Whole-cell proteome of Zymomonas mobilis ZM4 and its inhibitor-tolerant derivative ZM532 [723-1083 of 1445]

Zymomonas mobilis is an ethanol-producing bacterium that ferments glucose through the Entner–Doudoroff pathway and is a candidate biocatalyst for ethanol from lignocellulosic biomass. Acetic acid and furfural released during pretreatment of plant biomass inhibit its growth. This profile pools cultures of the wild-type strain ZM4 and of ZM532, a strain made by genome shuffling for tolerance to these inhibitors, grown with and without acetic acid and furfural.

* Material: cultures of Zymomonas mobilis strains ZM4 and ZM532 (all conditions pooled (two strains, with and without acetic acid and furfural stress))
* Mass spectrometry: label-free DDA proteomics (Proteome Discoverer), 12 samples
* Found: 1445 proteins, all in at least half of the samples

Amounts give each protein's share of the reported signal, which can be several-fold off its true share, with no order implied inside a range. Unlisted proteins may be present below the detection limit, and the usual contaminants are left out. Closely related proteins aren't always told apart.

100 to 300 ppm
queF (NADPH-dependent 7-cyano-7-deazaguanine reductase); WP_011240217.1 (organic solvent tolerance protein OstA); WP_011240695.1 (penicillin-binding protein 2); WP_011241488.1 (methylenetetrahydrofolate reductase); WP_012817006.1 (class I SAM-dependent methyltransferase); WP_012817590.1 (thioredoxin family protein); WP_014500324.1 (DUF3617 family protein); WP_014500424.1 (23S rRNA (adenine(2503)-C(2))-methyltransferase RlmN); WP_014500507.1 (NAD(P)-binding protein); WP_014500564.1 (hypothetical protein); WP_014500835.1 (DUF490 domain-containing protein); WP_014500904.1 (glycosyltransferase); WP_014500990.1 (alkylphosphonate utilization protein); WP_014501028.1 (hypothetical protein); WP_014501083.1 (S41 family peptidase); WP_017466467.1 (outer membrane protein assembly factor BamE).

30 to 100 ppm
anmK (Anhydro-N-acetylmuramic acid kinase); clpS (ATP-dependent Clp protease adapter protein ClpS); coaX (Type III pantothenate kinase); ddh (2-hydroxyacid dehydrogenase homolog); ftsQ (Cell division protein FtsQ); grp (Glutamate uptake regulatory protein); hrcA (Heat-inducible transcription repressor HrcA); nrdR (Transcriptional repressor NrdR); rlmE (Ribosomal RNA large subunit methyltransferase E); rnhA (Ribonuclease H); rpoH (RNA polymerase sigma factor RpoH); sacA (Sucrose-6-phosphate hydrolase); smpB (SsrA-binding protein); tilS (tRNA(Ile)-lysidine synthase); trmB (tRNA (guanine-N(7)-)-methyltransferase); trpF (N-(5'-phosphoribosyl)anthranilate isomerase); WP_011240006.1 (ribulose-phosphate 3-epimerase); WP_011240015.1 (restriction endonuclease); WP_011240020.1 (ankyrin repeat domain-containing protein); WP_011240022.1 (nitrogen regulatory protein).
WP_011240047.1 (HlyC/CorC family transporter); WP_011240052.1 (response regulator); WP_011240054.1 (chemotaxis response regulator protein-glutamate methylesterase); WP_011240060.1 (hypothetical protein); WP_011240076.1 (NTP transferase domain-containing protein); WP_011240085.1 (Rrf2 family transcriptional regulator); WP_011240103.1 (phosphotransferase); WP_011240119.1 (YbgC/FadM family acyl-CoA thioesterase); WP_011240178.1 (hypothetical protein); WP_011240232.1 (HlyC/CorC family transporter); WP_011240240.1 (glycosyltransferase family 4 protein); WP_011240273.1 (chromosome partitioning protein ParB); WP_011240294.1 (glycoside hydrolase family 68 protein); WP_011240343.1 (iron-sulfur cluster assembly accessory protein); WP_011240399.1 (multidrug effflux MFS transporter); WP_011240483.1 (dicarboxylate/amino acid:cation symporter); WP_011240492.1 (DNA repair protein RadA); WP_011240504.1 (flagellar motor stator protein MotA); WP_011240511.1 (flagellar basal-body rod protein FlgF); WP_011240513.1 (flagellar hook capping protein).
WP_011240519.1 (flagellar biosynthesis anti-sigma factor FlgM); WP_011240521.1 (flagellar biosynthesis protein FlhA); WP_011240532.1 (FliI/YscN family ATPase); WP_011240537.1 (flagellar motor switch protein FliM); WP_011240538.1 (flagellar motor switch protein FliN); WP_011240545.1 (flagellar protein FliS); WP_011240556.1 (DNA repair protein RadC); WP_011240640.1 (lactoylglutathione lyase); WP_011240651.1 (methyltransferase type 12); WP_011240688.1 (6-carboxytetrahydropterin synthase QueD); WP_011240714.1 (sodium/hydrogen exchanger); WP_011240734.1 (glycosyltransferase); WP_011240764.1 (beta-galactosidase); WP_011240785.1 (outer membrane lipid asymmetry maintenance protein MlaD); WP_011240804.1 (glycosyltransferase); WP_011240823.1 (purine nucleoside permease); WP_011240856.1 (hypothetical protein); WP_011240869.1 (alpha/beta hydrolase); WP_011240894.1 (bifunctional diguanylate cyclase/phosphodiesterase); WP_011240896.1 (N-acetyltransferase).
WP_011240916.1 (AAA family ATPase); WP_011240926.1 (DNA polymerase III subunit delta'); WP_011240928.1 (TatD family hydrolase); WP_011240950.1 (integration host factor subunit alpha); WP_011241000.1 (response regulator transcription factor); WP_011241025.1 (RNA methyltransferase); WP_011241039.1 (hypothetical protein); WP_011241051.1 (transcriptional repressor); WP_011241095.1 (hypothetical protein); WP_011241126.1 (RNase adapter RapZ); WP_011241127.1 (PTS sugar transporter subunit IIA); WP_011241128.1 (HPr family phosphocarrier protein); WP_011241129.1 (RNA methyltransferase); WP_011241171.1 (response regulator transcription factor); WP_011241175.1 (acylglycerol kinase family protein); WP_011241177.1 (LPS export ABC transporter permease LptF); WP_011241183.1 (hypothetical protein); WP_011241187.1 (sigma-70 family RNA polymerase sigma factor); WP_011241213.1 (FUSC family protein); WP_011241233.1 (recombinase family protein).
WP_011241277.1 (hypothetical protein); WP_011241300.1 (KpsF/GutQ family sugar-phosphate isomerase); WP_011241318.1 (thiamine-phosphate kinase); WP_011241324.1 (DUF481 domain-containing protein); WP_011241332.1 (cytochrome d ubiquinol oxidase subunit II); WP_011241351.1 (M61 family metallopeptidase); WP_011241357.1 (TIGR01244 family phosphatase); WP_011241365.1 (hypothetical protein); WP_011241403.1 (bifunctional 2-polyprenyl-6-hydroxyphenol methylase/3-demethylubiquinol 3-O-methyltransferase UbiG); WP_011241417.1 (demethoxyubiquinone hydroxylase family protein); WP_011241419.1 (hypothetical protein); WP_011241447.1 (exodeoxyribonuclease III); WP_011241452.1 (peptidase S16); WP_011241457.1 (signal peptidase I); WP_011241481.1 (response regulator); WP_011241491.1 (protease inhibitor I42 family protein); WP_011241506.1 (zinc transporter ZntB); WP_011241520.1 (mechanosensitive ion channel family protein); WP_011241541.1 (RnfH family protein); WP_011241543.1 (electron transport complex subunit RsxG).
WP_011241544.1 (RnfABCDGE type electron transport complex subunit D); WP_011241546.1 (RnfABCDGE type electron transport complex subunit B); WP_011241600.1 (DUF4230 domain-containing protein); WP_011241603.1 (DUF1476 domain-containing protein); WP_011241615.1 (methyltransferase); WP_011241681.1 (glycosyltransferase family 1 protein); WP_011241693.1 (3-methyl-2-oxobutanoate hydroxymethyltransferase); WP_012816865.1 (pyrroline-5-carboxylate reductase); WP_012816874.1 (sorbitol dehydrogenase); WP_012816944.1 (isoprenyl transferase); WP_012816987.1 (SufE family protein); WP_012817010.1 (7-cyano-7-deazaguanine synthase QueC); WP_012817071.1 (hypothetical protein); WP_012817134.1 (DNA recombination protein RmuC); WP_012817281.1 (RNA pseudouridine synthase); WP_012817453.1 (L-serine ammonia-lyase); WP_012817458.1 (hypothetical protein); WP_012817485.1 (ATP-binding protein); WP_012817522.1 (dephospho-CoA kinase); WP_012817548.1 (adenylyl-sulfate kinase).
WP_012817560.1 (16S rRNA (guanine(527)-N(7))-methyltransferase RsmG); WP_012817580.1 (DNA repair protein RecN); WP_012817605.1 (hypothetical protein); WP_014466419.1 (TonB-dependent receptor); WP_014466426.1 (DUF2312 domain-containing protein); WP_014466432.1 (ABC transporter permease); WP_014466457.1 (hypothetical protein); WP_014466479.1 (type II toxin-antitoxin system RelB/DinJ family antitoxin); WP_014500278.1 (dienelactone hydrolase family protein); WP_014500281.1 (zinc metalloprotease); WP_014500287.1 (mechanosensitive ion channel); WP_014500291.1 (hypothetical protein); WP_014500292.1 (nucleoside triphosphate hydrolase); WP_014500293.1 (hypothetical protein); WP_014500297.1 (LPS-assembly protein LptD); WP_014500299.1 (DNA polymerase III subunit chi); WP_014500312.1 (endolytic transglycosylase MltG); WP_014500314.1 (succinylglutamate-semialdehyde dehydrogenase); WP_014500315.1 (uroporphyrinogen-III C-methyltransferase); WP_014500343.1 (glutamate racemase).
WP_014500346.1 (DNA-protecting protein DprA); WP_014500350.1 (bifunctional phosphopantothenoylcysteine decarboxylase/phosphopantothenate--cysteine ligase CoaBC); WP_014500351.1 (2-polyprenylphenol 6-hydroxylase); WP_014500352.1 (lytic transglycosylase domain-containing protein); WP_014500356.1 (class I SAM-dependent RNA methyltransferase); WP_014500358.1 (translocation/assembly module TamB); WP_014500362.1 (CocE/NonD family hydrolase); WP_014500365.1 (phosphatidylserine decarboxylase); WP_014500370.1 (RIP metalloprotease RseP); WP_014500385.1 (MerR family transcriptional regulator); WP_014500388.1 (HAMP domain-containing histidine kinase); WP_014500392.1 (double-strand break repair protein AddB); WP_014500393.1 (double-strand break repair helicase AddA); WP_014500396.1 (nucleoside triphosphate pyrophosphohydrolase); WP_014500399.1 (dTMP kinase); WP_014500403.1 (cellulose biosynthesis cyclic di-GMP-binding regulatory protein BcsB); WP_014500405.1 (16S rRNA processing protein RimM); WP_014500407.1 (tRNA (N(6)-L-threonylcarbamoyladenosine(37)-C(2))-methylthiotransferase MtaB); WP_014500414.1 (CCA tRNA nucleotidyltransferase); WP_014500426.1 (ABC transporter ATP-binding protein).
WP_014500431.1 (ATP-binding cassette domain-containing protein); WP_014500433.1 (septum formation protein Maf); WP_014500434.1 (hypothetical protein); WP_014500438.1 (FAD-binding oxidoreductase); WP_014500439.1 (dihydropteroate synthase); WP_014500444.1 (threonylcarbamoyl-AMP synthase); WP_014500445.1 (peptide-methionine (S)-S-oxide reductase MsrA); WP_014500456.1 (TetR/AcrR family transcriptional regulator); WP_014500457.1 (N-acetylglucosamine-6-phosphate deacetylase); WP_014500462.1 (oxygen-dependent coproporphyrinogen oxidase); WP_014500467.1 (alkaline phosphatase family protein); WP_014500468.1 (aspartate/tyrosine/aromatic aminotransferase); WP_014500473.1 (leucyl/phenylalanyl-tRNA--protein transferase); WP_014500478.1 (lysozyme inhibitor); WP_014500483.1 (DUF885 family protein); WP_014500486.1 (glycosyltransferase family 4 protein); WP_014500498.1 (ATP-dependent DNA helicase); WP_014500502.1 (globin-coupled sensor protein); WP_014500506.1 (squalene--hopene cyclase); WP_014500514.1 (DNA polymerase III subunit gamma/tau).
WP_014500518.1 (tRNA preQ1(34) S-adenosylmethionine ribosyltransferase-isomerase QueA); WP_014500519.1 (sigma-54-dependent Fis family transcriptional regulator); WP_014500524.1 (deoxyguanosinetriphosphate triphosphohydrolase); WP_014500526.1 (SPOR domain-containing protein); WP_014500536.1 (16S rRNA (cytosine(1402)-N(4))-methyltransferase RsmH); WP_014500543.1 (C40 family peptidase); WP_014500544.1 (N-acetyl-gamma-glutamyl-phosphate reductase); WP_014500552.1 (S9 family peptidase); WP_014500559.1 (hypothetical protein); WP_014500567.1 (tetratricopeptide repeat protein); WP_014500587.1 (lytic transglycosylase domain-containing protein); WP_014500588.1 (hypothetical protein); WP_014500594.1 (endonuclease III); WP_014500598.1 (hypothetical protein); WP_014500603.1 (transporter); WP_014500608.1 (type I-F CRISPR-associated protein Csy1); WP_014500609.1 (type I-F CRISPR-associated helicase Cas3); WP_014500614.1 (LysR family transcriptional regulator); WP_014500618.1 (hypothetical protein); WP_014500620.1 (HAD-IB family hydrolase).
WP_014500622.1 (5-formyltetrahydrofolate cyclo-ligase); WP_014500632.1 (aminodeoxychorismate/anthranilate synthase component II); WP_014500637.1 (DsbA family protein); WP_014500643.1 (cell division protein ZapA); WP_014500647.1 (hypothetical protein); WP_014500648.1 (ExbD/TolR family protein); WP_014500655.1 (DUF2141 domain-containing protein); WP_014500661.1 (sel1 repeat family protein); WP_014500671.1 (replication-associated recombination protein A); WP_014500686.1 (methyl-accepting chemotaxis protein); WP_014500689.1 (glutaredoxin 2); WP_014500694.1 (histidine-type phosphatase); WP_014500695.1 (glycerate kinase); WP_014500696.1 (hypothetical protein); WP_014500700.1 (DNA polymerase III subunit epsilon); WP_014500711.1 (SDR family NAD(P)-dependent oxidoreductase); WP_014500713.1 (lipopolysaccharide biosynthesis protein); WP_014500717.1 (Mrp/NBP35 family ATP-binding protein); WP_014500719.1 (hypothetical protein); WP_014500729.1 (hypothetical protein).
WP_014500734.1 (apolipoprotein N-acyltransferase); WP_014500738.1 (TolC family protein); WP_014500750.1 (Dabb family protein); WP_014500753.1 (pyrroline-5-carboxylate reductase); WP_014500756.1 (cardiolipin synthase); WP_014500765.1 (SDR family oxidoreductase); WP_014500767.1 (YqgE/AlgH family protein); WP_014500768.1 (DUF4011 domain-containing protein); WP_014500770.1 (bifunctional cytidylyltransferase/SDR family oxidoreductase); WP_014500772.1 (rod shape-determining protein MreC); WP_014500775.1 (tRNA guanosine(34) transglycosylase Tgt); WP_014500800.1 (prephenate dehydrogenase/arogenate dehydrogenase family protein); WP_014500805.1 (pyrimidine 5'-nucleotidase); WP_014500820.1 (lipoprotein-releasing ABC transporter permease subunit); WP_014500824.1 (hypothetical protein); WP_014500826.1 (bifunctional diaminohydroxyphosphoribosylaminopyrimidine deaminase/5-amino-6-(5-phosphoribosylamino)uracil reductase RibD); WP_014500843.1 (glycosyltransferase family 2 protein); WP_014500845.1 (GNAT family N-acetyltransferase); WP_014500854.1 (tRNA pseudouridine(55) synthase TruB); WP_014500860.1 (polyprenyl synthetase family protein).
WP_014500861.1 (ATP-dependent helicase HrpB); WP_014500867.1 (ABC transporter permease subunit); WP_014500870.1 (16S rRNA (guanine(966)-N(2))-methyltransferase RsmD); WP_014500876.1 (iron-sulfur cluster assembly scaffold protein); WP_014500880.1 (tyrosine recombinase); WP_014500882.1 (OmpA family protein); WP_014500883.1 (flagellin); WP_014500890.1 (P-loop NTPase); WP_014500891.1 (FliA/WhiG family RNA polymerase sigma factor); WP_014500893.1 (glycosyltransferase); WP_014500897.1 (flagellar M-ring protein FliF); WP_014500898.1 (hypothetical protein); WP_014500902.1 (flagellar filament capping protein FliD); WP_014500917.1 (uroporphyrinogen-III C-methyltransferase); WP_014500921.1 (uroporphyrinogen decarboxylase); WP_014500926.1 (tRNA uridine-5-carboxymethylaminomethyl(34) synthesis GTPase MnmE); WP_014500932.1 (ParB/RepB/Spo0J family partition protein); WP_014500937.1 (pantoate--beta-alanine ligase); WP_014500938.1 (sel1 repeat family protein); WP_014500945.1 (HAMP domain-containing histidine kinase).
WP_014500954.1 (LTA synthase family protein); WP_014500955.1 (capsular biosynthesis protein); WP_014500971.1 (insulinase family protein); WP_014500972.1 (hydrolase); WP_014500976.1 (DUF2497 domain-containing protein); WP_014500978.1 (Grx4 family monothiol glutaredoxin); WP_014501012.1 (sugar O-acetyltransferase); WP_014501013.1 (HAD hydrolase-like protein); WP_014501014.1 (PhzF family phenazine biosynthesis protein); WP_014501042.1 (VacJ family lipoprotein); WP_014501057.1 (FKBP-type peptidyl-prolyl cis-trans isomerase); WP_014501070.1 (folate-binding protein); WP_014501075.1 (asparaginase); WP_014501076.1 (aspartate-alanine antiporter); WP_014501095.1 (ATP-dependent DNA helicase RecG); WP_014501107.1 (DNA primase); WP_014501117.1 (prolyl oligopeptidase family serine peptidase); WP_014501124.1 (ATP-binding cassette domain-containing protein); WP_014501139.1 (TonB-dependent receptor); WP_014501144.1 (glutamate--cysteine ligase).
WP_014501145.1 (16S rRNA (uracil(1498)-N(3))-methyltransferase); WP_014501156.1 (acriflavin resistance protein); WP_014501158.1 (TonB-dependent receptor); WP_014501161.1 (inositol monophosphatase family protein); WP_014501169.1 (histidine triad nucleotide-binding protein); WP_014501177.1 (dNTP triphosphohydrolase); WP_014501178.1 (AAA family ATPase); WP_014501183.1 (TonB-dependent receptor); WP_014501186.1 (membrane protein); WP_014501205.1 (deaminated glutathione amidase); WP_014501223.1 (exodeoxyribonuclease III); WP_014501227.1 (DUF2141 domain-containing protein); WP_014501230.1 (hypothetical protein); WP_014501238.1 (oxygen-independent coproporphyrinogen III oxidase); WP_025420142.1 (galactose mutarotase); WP_041573368.1 (hypothetical protein); WP_041573375.1 (excinuclease ABC subunit UvrB); WP_041573376.1 (1-acyl-sn-glycerol-3-phosphate acyltransferase); WP_041573402.1 (ABC transporter permease); WP_080558549.1 (methionyl-tRNA formyltransferase).
WP_141916826.1 (efflux transporter outer membrane subunit).

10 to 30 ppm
dnaA (Chromosomal replication initiator protein DnaA); truA (tRNA pseudouridine synthase A); WP_011240055.1 (protein-glutamate O-methyltransferase CheR); WP_011240106.1 (ABC transporter ATP-binding protein); WP_011240320.1 (Ppx/GppA family phosphatase); WP_011240518.1 (flagellar basal body P-ring formation protein FlgA); WP_011240560.1 (hypothetical protein); WP_011240638.1 (cysteine hydrolase); WP_011240660.1 (Holliday junction resolvase RuvX); WP_011240751.1 (recombinase family protein).
WP_011240902.1 (envelope stress response membrane protein PspB); WP_011241006.1 (tetratricopeptide repeat protein); WP_011241297.1 (nodulation protein); WP_011241573.1 (FAD:protein FMN transferase); WP_011241605.1 (glutaminyl-peptide cyclotransferase); WP_014466431.1 (alpha/beta fold hydrolase); WP_014466467.1 (AAA family ATPase); WP_014500335.1 (sensor histidine kinase); WP_014500345.1 (glycerol-3-phosphate 1-O-acyltransferase PlsY); WP_014500349.1 (dUTP diphosphatase).
WP_014500357.1 (BamA/TamA family outer membrane protein); WP_014500389.1 (PAS domain-containing sensor histidine kinase); WP_014500401.1 (glycosyl hydrolase family 5); WP_014500447.1 (peptidase S10); WP_014500485.1 (ABC transporter ATP-binding protein); WP_014500488.1 (glucans biosynthesis glucosyltransferase MdoH); WP_014500511.1 (cytidine deaminase); WP_014500549.1 (TolC family protein); WP_014500572.1 (hypothetical protein); WP_014500611.1 (nitroreductase family protein).
WP_014500665.1 (phosphatase PAP2 family protein); WP_014500673.1 (aminotransferase); WP_014500832.1 (hypothetical protein); WP_014500885.1 (flagellar basal body P-ring protein FlgI); WP_014500962.1 (aminoacyl-tRNA hydrolase); WP_014501034.1 (16S rRNA (cytidine(1402)-2'-O)-methyltransferase); WP_014501048.1 (hypothetical protein); WP_014501082.1 (hypothetical protein); WP_014501116.1 (alkaline phosphatase family protein); WP_014501122.1 (alanine racemase).
WP_014501142.1 (SDR family oxidoreductase); WP_014501187.1 (hypothetical protein); WP_014501188.1 (MFS transporter); WP_014501224.1 (sterol desaturase family protein).